**YOR097C (Uncharacterized protein YOR097C) in Saccharomyces cerevisiae**

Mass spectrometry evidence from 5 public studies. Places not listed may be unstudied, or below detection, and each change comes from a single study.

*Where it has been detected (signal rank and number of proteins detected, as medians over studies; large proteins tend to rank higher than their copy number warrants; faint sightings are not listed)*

• cultured cells: #2800 of 4400 (2 studies, 2500 to 3100)

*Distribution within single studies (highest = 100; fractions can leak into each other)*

• fractions of cultured cells: ER membranes, Rtn1 immunoisolation 100, carbonate-washed membranes 12, crude membranes 5, whole 3

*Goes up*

• nitrogen limitation (C/N 30) vs carbon limitation [Saccharomyces cerevisiae chemostat cultures at dilution rate 0.2 per hour]: 1.4x (n=2)
• nitrogen limitation (C/N 50) vs carbon limitation [Saccharomyces cerevisiae chemostat cultures at dilution rate 0.2 per hour]: 1.4x (n=2)
• 37 °C vs 23 °C in wild type [mitochondria isolated from Saccharomyces cerevisiae YPH499 cells]: 2.3x (n=4)

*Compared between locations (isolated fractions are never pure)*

• Rtn1-isolated ER membranes vs whole cell lysate [Saccharomyces cerevisiae cells expressing Rtn1 bait grown in SCD complete medium]: 15x higher (n=3)